## CELE_H18N23.2 – Protein phosphatase 1 regulatory subunit, Caenorhabditis elegans

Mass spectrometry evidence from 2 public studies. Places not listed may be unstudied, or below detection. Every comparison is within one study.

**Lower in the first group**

- whole L1 larvae of Caenorhabditis elegans (wild type N2) | UV-B (60 mJ/cm2, 6 h) vs mock treatment | 4× (n=5)
- whole L1 larvae of Caenorhabditis elegans lin-52(n771) mutants | UV-B (60 mJ/cm2, 6 h) vs mock treatment | 7.1× (n=5)
- 1-day-old adult Caenorhabditis elegans wild-type worms | cisplatin (300 ug/ml, 6 h) vs untreated | 1.5× (n=4)